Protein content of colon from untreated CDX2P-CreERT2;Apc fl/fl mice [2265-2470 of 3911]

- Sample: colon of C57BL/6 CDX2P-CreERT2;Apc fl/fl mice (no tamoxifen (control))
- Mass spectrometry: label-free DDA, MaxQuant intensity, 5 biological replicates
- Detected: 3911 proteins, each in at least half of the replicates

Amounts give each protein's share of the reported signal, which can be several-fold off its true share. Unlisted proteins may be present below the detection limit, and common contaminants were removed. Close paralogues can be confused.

Gucy2c (Guanylyl cyclase C): 16 ppm; Vps13c (Intermembrane lipid transfer protein VPS13C): 16 ppm; Lama4 (Laminin subunit alpha-4): 16 ppm; Mrpl43 (Large ribosomal subunit protein mL43): 16 ppm, found in 4 of 5; Mrps34 (Small ribosomal subunit protein mS34): 16 ppm; Clmn (Calmin): 16 ppm, found in 4 of 5; Pdk3 ([Pyruvate dehydrogenase (acetyl-transferring)] kinase isozyme 3, mitochondrial): 16 ppm; Gdpd1 (Lysophospholipase D GDPD1): 16 ppm; Cybb (NADPH oxidase 2): 16 ppm; Ggh (Gamma-glutamyl hydrolase): 16 ppm; Abr (Active breakpoint cluster region-related protein): 16 ppm; Scrn2 (Secernin-2): 16 ppm; Jpt1 (Jupiter microtubule associated homolog 1): 16 ppm; Mark2 (Serine/threonine-protein kinase MARK2): 16 ppm; Cnp (2',3'-cyclic-nucleotide 3'-phosphodiesterase): 16 ppm; Rras2 (Ras-related protein R-Ras2): 16 ppm; Vps26b (Vacuolar protein sorting-associated protein 26B): 16 ppm; Cdhr5 (Cadherin-related family member 5): 16 ppm; Fam114a2 (Protein FAM114A2): 16 ppm; Lamtor3 (Ragulator complex protein LAMTOR3): 16 ppm; Man2b2 (Epididymis-specific alpha-mannosidase): 16 ppm; H2bc26/H2bu2/H2bc21 (Histone H2B type 3-B): 16 ppm; Capn5 (Calpain-5): 16 ppm; Cryab (Alpha-crystallin B chain): 16 ppm; Ttc39a (Tetratricopeptide repeat protein 39A): 16 ppm.
Derl1 (Derlin-1): 16 ppm; Cpox (Oxygen-dependent coproporphyrinogen-III oxidase, mitochondrial): 16 ppm; Ppil1 (Peptidyl-prolyl cis-trans isomerase-like 1): 16 ppm, found in 4 of 5; Ppp4c (Serine/threonine-protein phosphatase 4 catalytic subunit): 16 ppm; Kdelr1 (ER lumen protein-retaining receptor 1): 16 ppm; Sra1 (Steroid receptor RNA activator 1): 16 ppm; Prss30 (Serine protease 30): 16 ppm, found in 4 of 5; Rac2 (Ras-related C3 botulinum toxin substrate 2): 16 ppm; Adprh (ADP-ribosylhydrolase ARH1): 16 ppm; Cers6 (Ceramide synthase 6): 16 ppm, found in 4 of 5; Akap12 (A-kinase anchor protein 12): 16 ppm; Stxbp3 (Syntaxin-binding protein 3): 16 ppm; Cr1l (Complement component receptor 1-like protein): 16 ppm; Syne2 (Nesprin-2): 15 ppm; Smarce1 (SWI/SNF-related matrix-associated actin-dependent regulator of chromatin subfamily E member 1): 15 ppm; Ighg2b (Immunoglobulin heavy constant gamma 2B): 15 ppm; Tmem30b (Cell cycle control protein 50B): 15 ppm; Prmt5 (Protein arginine N-methyltransferase 5): 15 ppm; Hip1r (Huntingtin-interacting protein 1-related protein): 15 ppm; Irf2bp2 (Interferon regulatory factor 2-binding protein 2): 15 ppm, found in 4 of 5; Tsg101 (Tumor susceptibility gene 101 protein): 15 ppm; Dnaja3 (DnaJ homolog subfamily A member 3, mitochondrial): 15 ppm; Smc4 (Structural maintenance of chromosomes protein 4): 15 ppm; Iah1 (Isoamyl acetate-hydrolyzing esterase 1 homolog): 15 ppm; Gcdh (Glutaryl-CoA dehydrogenase, mitochondrial): 15 ppm.
Man1a1 (Mannosyl-oligosaccharide 1,2-alpha-mannosidase IA): 15 ppm; Actn2 (Alpha-actinin-2): 15 ppm; Ddx42 (ATP-dependent RNA helicase DDX42): 15 ppm; Gal3st2 (Galactose-3-O-sulfotransferase 2): 15 ppm; Polr2b (DNA-directed RNA polymerase II subunit RPB2): 15 ppm; Dcun1d1 (DCN1-like protein 1): 15 ppm; Alox15 (Polyunsaturated fatty acid lipoxygenase ALOX15): 15 ppm; Wdr5 (WD repeat-containing protein 5): 15 ppm, found in 4 of 5; Efemp1 (EGF-containing fibulin-like extracellular matrix protein 1): 15 ppm; Svil (Supervillin): 15 ppm; Pef1 (Peflin): 15 ppm; Dctn4 (Dynactin subunit 4): 15 ppm; Cd177 (CD177 antigen): 15 ppm; Exoc4 (Exocyst complex component 4): 15 ppm; Ahcyl1 (S-adenosylhomocysteine hydrolase-like protein 1): 15 ppm; Akt1 (RAC-alpha serine/threonine-protein kinase): 15 ppm; Adam10 (Disintegrin and metalloproteinase domain-containing protein 10): 15 ppm; Tsnax (Translin-associated protein X): 15 ppm; Cdhr2 (Cadherin-related family member 2): 15 ppm, found in 3 of 5; Pak1 (Serine/threonine-protein kinase PAK 1): 15 ppm; Zc3hav1 (Zinc finger CCCH-type antiviral protein 1): 15 ppm; Cpped1 (Serine/threonine-protein phosphatase CPPED1): 15 ppm; Tango2 (Transport and Golgi organization 2 homolog): 15 ppm; Nfu1 (NFU1 iron-sulfur cluster scaffold homolog, mitochondrial): 15 ppm; Hectd3 (E3 ubiquitin-protein ligase HECTD3): 15 ppm.
Isg15 (Ubiquitin-like protein ISG15): 15 ppm; Farp1 (FERM, ARHGEF and pleckstrin domain-containing protein 1): 15 ppm; Cfh (Complement factor H): 15 ppm; Ebp (3-beta-hydroxysteroid-Delta(8),Delta(7)-isomerase): 15 ppm; Ythdf2 (YTH domain-containing family protein 2): 15 ppm; Hmbs (Porphobilinogen deaminase): 15 ppm; Gyg1 (Glycogenin-1): 15 ppm; Il1rn (Interleukin-1 receptor antagonist protein): 15 ppm, found in 3 of 5; Poldip3 (Polymerase delta-interacting protein 3): 15 ppm; Cxadr (Coxsackievirus and adenovirus receptor homolog): 15 ppm; Akr1b7 (Aldo-keto reductase family 1 member B7): 15 ppm, found in 4 of 5; Trip10 (Cdc42-interacting protein 4): 15 ppm; Lamtor1 (Ragulator complex protein LAMTOR1): 15 ppm; Psmg1 (Proteasome assembly chaperone 1): 14 ppm; Parp1 (Poly [ADP-ribose] polymerase 1): 14 ppm; Tor1aip2 (Torsin-1A-interacting protein 2): 14 ppm; Itga7 (Integrin alpha-7): 14 ppm; Ube2h (Ubiquitin-conjugating enzyme E2 H): 14 ppm; Skt (Sickle tail protein): 14 ppm; Pml (Protein PML): 14 ppm; Thada (tRNA (32-2'-O)-methyltransferase regulator THADA): 14 ppm; Serpina3m (Serine protease inhibitor A3M): 14 ppm; Prkcb (Protein kinase C beta type): 14 ppm; Alg5 (Dolichyl-phosphate beta-glucosyltransferase): 14 ppm; Nme3 (Nucleoside diphosphate kinase 3): 14 ppm.
Cd63 (CD63 antigen): 14 ppm; Ighg1 (Ig gamma-1 chain C region secreted form): 14 ppm; Agps (Alkyldihydroxyacetonephosphate synthase, peroxisomal): 14 ppm; Agpat4 (1-acyl-sn-glycerol-3-phosphate acyltransferase delta): 14 ppm; Ppm1a (Protein phosphatase 1A): 14 ppm; Emc8 (ER membrane protein complex subunit 8): 14 ppm; Usp10 (Ubiquitin carboxyl-terminal hydrolase 10): 14 ppm; Smpd2 (Sphingomyelin phosphodiesterase 2): 14 ppm; Serping1 (Plasma protease C1 inhibitor): 14 ppm; Vps35l (VPS35 endosomal protein-sorting factor-like): 14 ppm; Scgn (Secretagogin): 14 ppm; Smad4 (Mothers against decapentaplegic homolog 4): 14 ppm; Cherp (Calcium homeostasis endoplasmic reticulum protein): 14 ppm; P01723 (Ig lambda-1 chain V region): 14 ppm; Dynlrb1 (Dynein light chain roadblock-type 1): 14 ppm, found in 4 of 5; Slc12a7 (Solute carrier family 12 member 7): 14 ppm; Tti1 (TELO2-interacting protein 1 homolog): 14 ppm, found in 4 of 5; Tom1 (Target of Myb1 membrane trafficking protein): 14 ppm; Mrc1 (Macrophage mannose receptor 1): 14 ppm; H2-DMb1 (Class II histocompatibility antigen, M beta 1 chain): 14 ppm; Slc30a7 (Zinc transporter 7): 14 ppm; Myo1e (Unconventional myosin-Ie): 14 ppm; Mrpl15 (Large ribosomal subunit protein uL15m): 14 ppm; Ergic3 (Endoplasmic reticulum-Golgi intermediate compartment protein 3): 14 ppm; Supt5h (Transcription elongation factor SPT5): 14 ppm.
Nup50 (Nuclear pore complex protein Nup50): 14 ppm; Rhpn2 (Rhophilin-2): 14 ppm, found in 4 of 5; Nat10 (RNA cytidine acetyltransferase): 14 ppm; Acadsb (Short/branched chain specific acyl-CoA dehydrogenase, mitochondrial): 14 ppm; Chmp3 (Charged multivesicular body protein 3): 14 ppm; Bcl2l14 (Apoptosis facilitator Bcl-2-like protein 14): 14 ppm; Mix23 (Protein MIX23): 14 ppm; Inpp1 (Inositol polyphosphate 1-phosphatase): 14 ppm; Samd9l (Sterile alpha motif domain-containing protein 9-like): 14 ppm; Tpk1 (Thiamine pyrophosphokinase 1): 14 ppm; Atp2c1 (Calcium-transporting ATPase type 2C member 1): 14 ppm; Ube2v2 (Ubiquitin-conjugating enzyme E2 variant 2): 14 ppm; Gadd45gip1 (Large ribosomal subunit protein mL64): 13 ppm; Sec16a (Protein transport protein Sec16A): 13 ppm; Urod (Uroporphyrinogen decarboxylase): 13 ppm; Decr2 (Peroxisomal 2,4-dienoyl-CoA reductase [(3E)-enoyl-CoA-producing]): 13 ppm; Gbe1 (1,4-alpha-glucan-branching enzyme): 13 ppm; Ppp2r5c (Serine/threonine-protein phosphatase 2A 56 kDa regulatory subunit gamma isoform): 13 ppm; Pgam5 (Serine/threonine-protein phosphatase PGAM5, mitochondrial): 13 ppm; Serpinf2 (Alpha-2-antiplasmin): 13 ppm; Rbx1 (E3 ubiquitin-protein ligase RBX1): 13 ppm; Pofut1 (GDP-fucose protein O-fucosyltransferase 1): 13 ppm; Tnks1bp1 (182 kDa tankyrase-1-binding protein): 13 ppm; Ddc (Aromatic-L-amino-acid decarboxylase): 13 ppm; Acyp1 (Acylphosphatase-1): 13 ppm.
Slc4a1 (Band 3 anion transport protein): 13 ppm; Vps36 (Vacuolar protein-sorting-associated protein 36): 13 ppm; Ctnnbl1 (Beta-catenin-like protein 1): 13 ppm; Acot8 (Acyl-coenzyme A thioesterase 8): 13 ppm; Son (Protein SON): 13 ppm; Pdcd5 (Programmed cell death protein 5): 13 ppm; Snrpc (U1 small nuclear ribonucleoprotein C): 13 ppm; Gmpr (GMP reductase 1): 13 ppm; Rragc/Rragd (Ras-related GTP-binding protein C): 13 ppm; Nek7 (Serine/threonine-protein kinase Nek7): 13 ppm; Ppih (Peptidyl-prolyl cis-trans isomerase H): 13 ppm; Lnpep (Leucyl-cystinyl aminopeptidase): 13 ppm; Lmf2 (Lipase maturation factor 2): 13 ppm; Mccc1 (Methylcrotonoyl-CoA carboxylase subunit alpha, mitochondrial): 13 ppm; Pld4 (5'-3' exonuclease PLD4): 13 ppm; Fcho2 (F-BAR domain only protein 2): 13 ppm; P01657 (Ig kappa chain V-III region PC 2413): 13 ppm; Apoh (Beta-2-glycoprotein 1): 13 ppm; Inmt (Indolethylamine N-methyltransferase): 13 ppm; Syap1 (Synapse-associated protein 1): 13 ppm; Prkra (Interferon-inducible double-stranded RNA-dependent protein kinase activator A): 13 ppm; Sirt2 (NAD-dependent protein deacetylase sirtuin-2): 13 ppm; Pglyrp1 (Peptidoglycan recognition protein 1): 13 ppm; Dock2 (Dedicator of cytokinesis protein 2): 13 ppm; Frk (Tyrosine-protein kinase FRK): 13 ppm.
Zbp1 (Z-DNA-binding protein 1): 13 ppm; Nfkb1 (Nuclear factor NF-kappa-B p105 subunit): 13 ppm; Sdcbp2 (Syntenin-2): 13 ppm; Hm13 (Signal peptide peptidase): 13 ppm; Gng12 (Guanine nucleotide-binding protein G(I)/G(S)/G(O) subunit gamma-12): 13 ppm; Wdr82 (WD repeat-containing protein 82): 13 ppm; Rab4b (Ras-related protein Rab-4B): 13 ppm; Mup2 (Major urinary protein 2): 13 ppm, found in 4 of 5; Fig4 (Polyphosphoinositide phosphatase): 13 ppm; Grk2 (Beta-adrenergic receptor kinase 1): 13 ppm; Dguok (Deoxyguanosine kinase, mitochondrial): 13 ppm; Jpt2 (Jupiter microtubule associated homolog 2): 13 ppm; Spint2 (Kunitz-type protease inhibitor 2): 13 ppm; Glrx5 (Glutaredoxin-related protein 5, mitochondrial): 13 ppm, found in 4 of 5; Nlrp6 (NACHT, LRR and PYD domains-containing protein 6): 12 ppm; Cul3 (Cullin-3): 12 ppm; Wdr13 (WD repeat-containing protein 13): 12 ppm; Acsm3 (Acyl-coenzyme A synthetase ACSM3, mitochondrial): 12 ppm; Stxbp2 (Syntaxin-binding protein 2): 12 ppm; Golim4 (Golgi integral membrane protein 4): 12 ppm; Arglu1 (Arginine and glutamate-rich protein 1): 12 ppm; Plekha6 (Pleckstrin homology domain-containing family A member 6): 12 ppm; Hdgfl3 (Hepatoma-derived growth factor-related protein 3): 12 ppm; Sf3b4 (Splicing factor 3B subunit 4): 12 ppm; Mrps9 (Small ribosomal subunit protein uS9m): 12 ppm.
Lgals2 (Galectin-2): 12 ppm, found in 3 of 5; Scrib (Protein scribble homolog): 12 ppm; Birc6 (Dual E2 ubiquitin-conjugating enzyme/E3 ubiquitin-protein ligase BIRC6): 12 ppm; Lxn (Latexin): 12 ppm; Ppcs (Phosphopantothenate--cysteine ligase): 12 ppm; Usp15 (Ubiquitin carboxyl-terminal hydrolase 15): 12 ppm.